**Chlorocebus sabaeus PSME3 – Proteasome activator subunit 3**

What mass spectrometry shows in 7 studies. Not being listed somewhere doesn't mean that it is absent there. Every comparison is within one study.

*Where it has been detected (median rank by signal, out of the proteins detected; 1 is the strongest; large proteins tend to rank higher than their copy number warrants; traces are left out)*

- COS-7 cells: rank 740 of 7900 (1 study)
- Vero E6 cells (Chlorocebus sabaeus with Severe acute respiratory syndrome coronavirus 2): rank 530 of 2900 (6 studies, 320 to 2700)
- Vero E6 cells: rank 2600 of 5100 (2 studies, 2600 to 2700)